Title: Rattus norvegicus Scaf8 SR-related and CTD-associated factor 8

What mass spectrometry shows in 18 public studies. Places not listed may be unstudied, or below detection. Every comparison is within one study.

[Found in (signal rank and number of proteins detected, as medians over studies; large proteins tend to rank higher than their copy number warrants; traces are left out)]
• INS-1E cells	rank 1300 of 10000 (1 study)
• cultured neuronal cells	rank 1900 of 6300 (1 study)
• frontal cortex	rank 2700 of 6700 (1 study)
• heart primordium	rank 2800 of 7200 (1 study)
• INS-1 cells	rank 2400 of 5000 (1 study)
• PC12 cells	rank 2400 of 3900 (1 study)
• INS-1 832/13 cells	rank 2200 of 3200 (1 study)
• primitive heart tube	rank 3300 of 7100 (1 study)
• atrial cardiomyocytes	rank 2700 of 4400 (1 study)
• heart	rank 3000 of 5500 (2 studies, 1700 to 4300)
• bone marrow mesenchymal stromal cells	rank 3500 of 7300 (1 study)
• neurointermediate lobe of pituitary	rank 3600 of 7400 (2 studies, 2800 to 4400)
• astrocytes	rank 2600 of 3700 (1 study)
• prostate	rank 2700 of 3900 (1 study)
• hippocampus	rank 4700 of 8500 (2 studies, 4100 to 5200)

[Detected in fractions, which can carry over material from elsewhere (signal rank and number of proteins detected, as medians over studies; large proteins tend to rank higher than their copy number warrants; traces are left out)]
• INS-1E cells, membranes	rank 500 of 9300 (1 study)
• INS-1E cells, nucleus	rank 1700 of 9300 (1 study)

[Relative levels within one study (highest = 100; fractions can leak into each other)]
• fractions of INS-1E cells: membranes 100, whole 31, nucleus 28, cytoplasm 7

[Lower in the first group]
• doxorubicin vs saline [hearts of young Sprague-Dawley rats, males and females pooled]: 1.7× (n=6)
• 3 days of differentiation vs undifferentiated myoblasts [membrane-enriched fraction of rat L6 myoblast cell line differentiated into myotubes]: 1.3× (n=3)

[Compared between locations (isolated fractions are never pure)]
• cytoplasm vs total lysate [Rattus norvegicus INS-1E cells]: 5.8× lower (n=3)
• membrane fraction vs total lysate [Rattus norvegicus INS-1E cells]: 2.7× higher (n=3)